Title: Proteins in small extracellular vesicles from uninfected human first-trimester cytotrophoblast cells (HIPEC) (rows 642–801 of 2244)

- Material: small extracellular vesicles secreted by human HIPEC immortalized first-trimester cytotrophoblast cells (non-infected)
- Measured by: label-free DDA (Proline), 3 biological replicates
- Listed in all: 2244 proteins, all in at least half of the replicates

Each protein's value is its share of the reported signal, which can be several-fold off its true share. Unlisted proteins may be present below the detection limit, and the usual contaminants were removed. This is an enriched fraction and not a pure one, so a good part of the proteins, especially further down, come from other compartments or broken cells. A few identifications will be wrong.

- PAK4 – Serine/threonine-protein kinase PAK 4 [O96013] [0.024%, usual location: cytoplasm]
- DMD – Dystrophin [P11532] [0.024%, usual location: cell membrane and sarcolemma]
- PAIP1 – Polyadenylate-binding protein-interacting protein 1 [Q9H074] [0.024%, usual location: cytoplasm]
- TMED9 – Transmembrane emp24 domain-containing protein 9 [Q9BVK6] [0.024%, usual location: endoplasmic reticulum and Golgi]
- PSMB3 – Proteasome subunit beta type-3 [P49720] [0.024%, usual location: cytoplasm and nucleus]
- RAP2C – Ras-related protein Rap-2c [Q9Y3L5] [0.024%, usual location: cytoplasm and recycling endosome membrane]
- NEDD4L – E3 ubiquitin-protein ligase NEDD4-like [Q96PU5] [0.024%, usual location: cytoplasm and Golgi]
- EIF4G2 – Eukaryotic translation initiation factor 4 gamma 2 [P78344] [0.024%]
- TUBA1A – Tubulin alpha-1A chain [Q71U36] [0.024%, usual location: cytoplasm and cytoskeleton]
- GART – Trifunctional purine biosynthetic protein adenosine-3 [P22102] [0.024%]
- STOM – Stomatin [P27105] [0.024%, usual location: cell membrane and cytoplasm]
- ADAM9 – Disintegrin and metalloproteinase domain-containing protein 9 [Q13443] [0.024%, usual location: cell membrane and secreted]
- ARL6IP5 – PRA1 family protein 3 [O75915] [0.024%, usual location: endoplasmic reticulum and cell membrane]
- SARS1 – Serine--tRNA ligase, cytoplasmic [P49591] [0.024%, usual location: cytoplasm and nucleus]
- LIMS1 – LIM and senescent cell antigen-like-containing domain protein 1 [P48059] [0.024%, usual location: cell junction and focal adhesion]
- DBN1 – Drebrin [Q16643] [0.024%, usual location: cytoplasm and cell projection]
- CAB39 – Calcium-binding protein 39 [Q9Y376] [0.024%, usual location: cytoplasm]
- TUBB2B – Tubulin beta-2B chain [Q9BVA1] [0.024%, usual location: cytoplasm and cytoskeleton]
- RPN2 – Dolichyl-diphosphooligosaccharide--protein glycosyltransferase subunit 2 [P04844] [0.024%, usual location: endoplasmic reticulum]
- ATP6V0D1 – V-type proton ATPase subunit d 1 [P61421] [0.024%, usual location: membrane and lysosome]
- CRABP2 – Cellular retinoic acid-binding protein 2 [P29373] [0.023%, usual location: cytoplasm and endoplasmic reticulum]
- MCM5 – DNA replication licensing factor MCM5 [P33992] [0.023%, usual location: nucleus and chromosome]
- LASP1 – LIM and SH3 domain protein 1 [Q14847] [0.023%, usual location: cytoplasm and cell cortex]
- M6PR – Cation-dependent mannose-6-phosphate receptor [P20645] [0.023%, usual location: lysosome]
- YKT6 – Synaptobrevin homolog YKT6 [O15498] [0.023%, usual location: cytoplasm and cytosol]
- TAOK1 – Serine/threonine-protein kinase TAO1 [Q7L7X3] [0.023%, usual location: cytoplasm]
- TFG – Protein TFG [Q92734] [0.023%, usual location: endoplasmic reticulum]
- ENAH – Protein enabled homolog [Q8N8S7] [0.023%, usual location: cytoplasm and cytoskeleton]
- FEN1 – Flap endonuclease 1 [P39748] [0.023%, usual location: nucleus and nucleolus]
- SERPINF1 – Pigment epithelium-derived factor [P36955] [0.023%, usual location: secreted and melanosome]
- HSPE1 – 10 kDa heat shock protein, mitochondrial [P61604] [0.023%, usual location: mitochondrion]
- GDI1 – Rab GDP dissociation inhibitor alpha [P31150] [0.023%, usual location: cytoplasm and Golgi]
- PRPF19 – Pre-mRNA-processing factor 19 [Q9UMS4] [0.023%, usual location: nucleus and nucleoplasm]
- EPHB4 – Ephrin type-B receptor 4 [P54760] [0.023%, usual location: cell membrane]
- RAB5B – Ras-related protein Rab-5B [P61020] [0.023%, usual location: cell membrane and early endosome membrane]
- ACOT7 – Cytosolic acyl coenzyme A thioester hydrolase [O00154] [0.023%, usual location: cytoplasm and cytosol]
- PSMA2 – Proteasome subunit alpha type-2 [P25787] [0.023%, usual location: cytoplasm and nucleus]
- NSFL1C – NSFL1 cofactor p47 [Q9UNZ2] [0.023%, usual location: nucleus and Golgi]
- HMGB1 – High mobility group protein B1 [P09429] [0.023%, usual location: nucleus and chromosome]
- HARS – Histidine--tRNA ligase, cytoplasmic [SYHC_HUMAN] [0.023%]
- P4HA1 – Prolyl 4-hydroxylase subunit alpha-1 [P13674] [0.023%, usual location: endoplasmic reticulum]
- PPIL1 – Peptidyl-prolyl cis-trans isomerase-like 1 [Q9Y3C6] [0.023%, usual location: nucleus]
- RRAGC – Ras-related GTP-binding protein C [Q9HB90] [0.023%, usual location: cytoplasm and nucleus]
- SMC3 – Structural maintenance of chromosomes protein 3 [Q9UQE7] [0.022%, usual location: nucleus and chromosome]
- RAB8B – Ras-related protein Rab-8B [Q92930] [0.022%, usual location: cell membrane and cytoplasmic vesicle]
- SFN – 14-3-3 protein sigma [P31947] [0.022%, usual location: cytoplasm and nucleus]
- STK26 – Serine/threonine-protein kinase 26 [Q9P289] [0.022%, usual location: cytoplasm and Golgi]
- TFRC – Transferrin receptor protein 1 [P02786] [0.022%, usual location: cell membrane and melanosome]
- SNRPD2 – Small nuclear ribonucleoprotein Sm D2 [P62316] [0.022%, usual location: cytoplasm and cytosol]
- MYL12A – Myosin regulatory light chain 12A [P19105] [0.022%]
- TSPAN9 – Tetraspanin-9 [O75954] [0.022%, usual location: membrane]
- NCL – Nucleolin [P19338] [0.022%, usual location: nucleus and nucleolus]
- PSMD8 – 26S proteasome non-ATPase regulatory subunit 8 [P48556] [0.022%]
- HK1 – Hexokinase-1 [P19367] [0.022%, usual location: mitochondrion and cytoplasm]
- TMED2 – Transmembrane emp24 domain-containing protein 2 [Q15363] [0.022%, usual location: cytoplasmic vesicle membrane and cytoplasmic vesicle]
- SSB – Lupus La protein [P05455] [0.022%, usual location: nucleus]
- ERP29 – Endoplasmic reticulum resident protein 29 [P30040] [0.022%, usual location: endoplasmic reticulum and melanosome]
- SRSF3 – Serine/arginine-rich splicing factor 3 [P84103] [0.022%, usual location: nucleus and cytoplasm]
- ADGRL2 – Adhesion G protein-coupled receptor L2 [O95490] [0.022%, usual location: postsynaptic cell membrane]
- KRAS – GTPase KRas [P01116] [0.021%, usual location: cell membrane and endomembrane system]
- SNRPD3 – Small nuclear ribonucleoprotein Sm D3 [P62318] [0.021%, usual location: cytoplasm and cytosol]
- CAPG – Macrophage-capping protein [P40121] [0.021%, usual location: nucleus and cytoplasm]
- PURA – Transcriptional activator protein Pur-alpha [Q00577] [0.021%, usual location: nucleus]
- PPP1CB – Serine/threonine-protein phosphatase PP1-beta catalytic subunit [P62140] [0.021%, usual location: cytoplasm and nucleus]
- MATR3 – Matrin-3 [P43243] [0.021%, usual location: nucleus]
- U2AF2 – Splicing factor U2AF 65 kDa subunit [P26368] [0.021%, usual location: nucleus]
- CDK4 – Cyclin-dependent kinase 4 [P11802] [0.021%, usual location: cytoplasm and nucleus]
- ANO6 – Anoctamin-6 [Q4KMQ2] [0.021%, usual location: cell membrane]
- ARCN1 – Coatomer subunit delta [P48444] [0.021%, usual location: cytoplasm and Golgi]
- RPL18 – Large ribosomal subunit protein eL18 [Q07020] [0.021%, usual location: cytoplasm and cytosol]
- EIF3H – Eukaryotic translation initiation factor 3 subunit H [O15372] [0.021%, usual location: cytoplasm]
- CHMP1B – Charged multivesicular body protein 1b [Q7LBR1] [0.021%, usual location: cytoplasm and cytosol]
- STAMBP – STAM-binding protein [O95630] [0.021%, usual location: nucleus and membrane]
- NXN – Nucleoredoxin [Q6DKJ4] [0.021%, usual location: cytoplasm and cytosol]
- TNPO3 – Transportin-3 [Q9Y5L0] [0.021%, usual location: nucleus and cytoplasm]
- SRI – Sorcin [P30626] [0.021%, usual location: cytoplasm and sarcoplasmic reticulum membrane]
- NPLOC4 – Nuclear protein localization protein 4 homolog [Q8TAT6] [0.021%, usual location: cytoplasm and cytosol]
- EPS8 – Epidermal growth factor receptor kinase substrate 8 [Q12929] [0.021%, usual location: cytoplasm and cell cortex]
- CALD1 – Caldesmon [Q05682] [0.021%, usual location: cytoplasm and cytoskeleton]
- MYH14 – Myosin-14 [Q7Z406] [0.021%]
- FBLN1 – Fibulin-1 [P23142] [0.021%, usual location: secreted and extracellular space]
- IQGAP3 – Ras GTPase-activating-like protein IQGAP3 [Q86VI3] [0.02%]
- RPS21 – Small ribosomal subunit protein eS21 [P63220] [0.02%, usual location: cytoplasm and cytosol]
- VPS25 – Vacuolar protein-sorting-associated protein 25 [Q9BRG1] [0.02%, usual location: cytoplasm and endosome membrane]
- CAD – Multifunctional protein CAD [P27708] [0.02%, usual location: cytoplasm and nucleus]
- STT3A – Dolichyl-diphosphooligosaccharide--protein glycosyltransferase subunit STT3A [P46977] [0.02%, usual location: endoplasmic reticulum]
- VPS37B – Vacuolar protein sorting-associated protein 37B [Q9H9H4] [0.02%, usual location: late endosome membrane]
- SMC2 – Structural maintenance of chromosomes protein 2 [O95347] [0.02%, usual location: nucleus and cytoplasm]
- RPL22 – Large ribosomal subunit protein eL22 [P35268] [0.02%, usual location: cytoplasm]
- BGN – Biglycan [P21810] [0.02%, usual location: secreted and extracellular space]
- U2AF1 – Splicing factor U2AF 35 kDa subunit [Q01081] [0.02%, usual location: nucleus]
- PTPN11 – Tyrosine-protein phosphatase non-receptor type 11 [Q06124] [0.02%, usual location: cytoplasm and nucleus]
- COPS4 – COP9 signalosome complex subunit 4 [Q9BT78] [0.02%, usual location: cytoplasm and nucleus]
- HINT1 – Adenosine 5'-monophosphoramidase HINT1 [P49773] [0.02%, usual location: cytoplasm and nucleus]
- WARS1 – Tryptophan--tRNA ligase, cytoplasmic [P23381] [0.02%, usual location: cytoplasm]
- TARDBP – TAR DNA-binding protein 43 [Q13148] [0.02%, usual location: nucleus and cytoplasm]
- UCHL3 – Ubiquitin carboxyl-terminal hydrolase isozyme L3 [P15374] [0.02%, usual location: cytoplasm]
- LAP3 – Cytosol aminopeptidase [P28838] [0.02%, usual location: cytoplasm]
- MOB1A – MOB kinase activator 1A [Q9H8S9] [0.02%]
- DIAPH1 – Protein diaphanous homolog 1 [O60610] [0.02%, usual location: cell membrane and cell projection]
- GOT2 – Aspartate aminotransferase, mitochondrial [P00505] [0.02%, usual location: mitochondrion and cell membrane]
- PSMB2 – Proteasome subunit beta type-2 [P49721] [0.019%, usual location: cytoplasm and nucleus]
- TOM1L1 – TOM1-like protein 1 [O75674] [0.019%, usual location: Golgi and endosome membrane]
- NEGR1 – Neuronal growth regulator 1 [Q7Z3B1] [0.019%, usual location: cell membrane]
- LIN7A – Protein lin-7 homolog A [O14910] [0.019%, usual location: cell membrane and basolateral cell membrane]
- EIF5 – Eukaryotic translation initiation factor 5 [P55010] [0.019%, usual location: cytoplasm]
- DAB2 – Disabled homolog 2 [P98082] [0.019%, usual location: cytoplasm and cytoplasmic vesicle]
- TUBB1 – Tubulin beta-1 chain [Q9H4B7] [0.019%, usual location: cytoplasm and cytoskeleton]
- PITPNB – Phosphatidylinositol transfer protein beta isoform [P48739] [0.019%, usual location: Golgi and endoplasmic reticulum]
- PDIA6 – Protein disulfide-isomerase A6 [Q15084] [0.019%, usual location: endoplasmic reticulum and cell membrane]
- DNAJC5 – DnaJ homolog subfamily C member 5 [Q9H3Z4] [0.019%, usual location: cytoplasm and cytosol]
- ARPC5 – Actin-related protein 2/3 complex subunit 5 [O15511] [0.019%, usual location: cytoplasm and cytoskeleton]
- TALDO1 – Transaldolase [P37837] [0.019%, usual location: nucleus and cytoplasm]
- CLTB – Clathrin light chain B [P09497] [0.019%, usual location: cytoplasmic vesicle membrane and membrane]
- RPS24 – Small ribosomal subunit protein eS24 [P62847] [0.019%, usual location: cytoplasm and nucleus]
- ARPC1A – Actin-related protein 2/3 complex subunit 1A [Q92747] [0.019%, usual location: cytoplasm and cytoskeleton]
- LUM – Lumican [P51884] [0.019%, usual location: secreted and extracellular space]
- PPP2R2A – Serine/threonine-protein phosphatase 2A 55 kDa regulatory subunit B alpha isoform [P63151] [0.019%]
- ASS1 – Argininosuccinate synthase [P00966] [0.019%, usual location: cytoplasm and cytosol]
- EIF4G1 – Eukaryotic translation initiation factor 4 gamma 1 [Q04637] [0.019%, usual location: cytoplasm and nucleus]
- CSNK2B – Casein kinase II subunit beta [P67870] [0.019%, usual location: nucleus]
- DNM2 – Dynamin-2 [P50570] [0.019%, usual location: cytoplasm and cytoskeleton]
- NPTN – Neuroplastin [Q9Y639] [0.019%, usual location: cell membrane and postsynaptic density]
- RAB6A – Ras-related protein Rab-6A [P20340] [0.019%, usual location: Golgi and cytoplasmic vesicle]
- ELAVL1 – ELAV-like protein 1 [Q15717] [0.019%, usual location: cytoplasm and nucleus]
- NT5C2 – Cytosolic purine 5'-nucleotidase [P49902] [0.019%, usual location: cytoplasm and cytosol]
- TM9SF3 – Transmembrane 9 superfamily member 3 [Q9HD45] [0.019%, usual location: membrane]
- CNP – 2',3'-cyclic-nucleotide 3'-phosphodiesterase [P09543] [0.019%, usual location: membrane and melanosome]
- VARS1 – Valine--tRNA ligase [P26640] [0.018%]
- MAT2A – S-adenosylmethionine synthase isoform type-2 [P31153] [0.018%]
- CALU – Calumenin [O43852] [0.018%, usual location: endoplasmic reticulum and Golgi]
- AXL – Tyrosine-protein kinase receptor UFO [P30530] [0.018%, usual location: cell membrane]
- NARS1 – Asparagine--tRNA ligase, cytoplasmic [O43776] [0.018%, usual location: cytoplasm]
- ATP6V1A – V-type proton ATPase catalytic subunit A [P38606] [0.018%, usual location: cytoplasm and cytosol]
- CAPN1 – Calpain-1 catalytic subunit [P07384] [0.018%, usual location: cytoplasm and cell membrane]
- NUTF2 – Nuclear transport factor 2 [P61970] [0.018%, usual location: cytoplasm and cytosol]
- CACNA2D1 – Voltage-dependent calcium channel subunit alpha-2/delta-1 [P54289] [0.018%, usual location: membrane and cell membrane]
- DYNC1LI1 – Cytoplasmic dynein 1 light intermediate chain 1 [Q9Y6G9] [0.018%, usual location: cytoplasm and chromosome]
- PLS3 – Plastin-3 [P13797] [0.018%, usual location: cytoplasm]
- PTBP1 – Polypyrimidine tract-binding protein 1 [P26599] [0.018%, usual location: nucleus]
- GOLGA7 – Golgin subfamily A member 7 [Q7Z5G4] [0.018%, usual location: Golgi]
- RP2 – Protein XRP2 [O75695] [0.018%, usual location: cell membrane and cell projection]
- KRT8 – Keratin, type II cytoskeletal 8 [P05787] [0.018%, usual location: cytoplasm and nucleus]
- TMED7 – Transmembrane emp24 domain-containing protein 7 [Q9Y3B3] [0.018%, usual location: endoplasmic reticulum and Golgi]
- DYNC1I2 – Cytoplasmic dynein 1 intermediate chain 2 [Q13409] [0.018%, usual location: cytoplasm and cytoskeleton]
- EIF2S2 – Eukaryotic translation initiation factor 2 subunit 2 [P20042] [0.018%, usual location: cytoplasm and cytosol]
- MAPRE1 – Microtubule-associated protein RP/EB family member 1 [Q15691] [0.018%, usual location: cytoplasm and cytoskeleton]
- HNRNPUL2 – Heterogeneous nuclear ribonucleoprotein U-like protein 2 [Q1KMD3] [0.018%, usual location: nucleus]
- RBBP7 – Histone-binding protein RBBP7 [Q16576] [0.017%, usual location: nucleus]
- MYO18A – Unconventional myosin-XVIIIa [Q92614] [0.017%, usual location: Golgi and cytoplasm]
- SNRPD1 – Small nuclear ribonucleoprotein Sm D1 [P62314] [0.017%, usual location: cytoplasm and cytosol]
- RBM8A – RNA-binding protein 8A [Q9Y5S9] [0.017%, usual location: nucleus and cytoplasm]
- PRKAR1A – cAMP-dependent protein kinase type I-alpha regulatory subunit [P10644] [0.017%, usual location: cell membrane]
- EHD3 – EH domain-containing protein 3 [Q9NZN3] [0.017%, usual location: recycling endosome membrane and cell membrane]
- CMPK1 – UMP-CMP kinase [P30085] [0.017%, usual location: nucleus and cytoplasm]
- SNAP23 – Synaptosomal-associated protein 23 [O00161] [0.017%, usual location: cell membrane and synapse]
- DDAH1 – N(G),N(G)-dimethylarginine dimethylaminohydrolase 1 [O94760] [0.017%]
- RPS15 – Small ribosomal subunit protein uS19 [P62841] [0.017%, usual location: cytoplasm]
- SSR4 – Translocon-associated protein subunit delta [P51571] [0.017%, usual location: endoplasmic reticulum]
- GP1BB – Platelet glycoprotein Ib beta chain [P13224] [0.017%, usual location: membrane]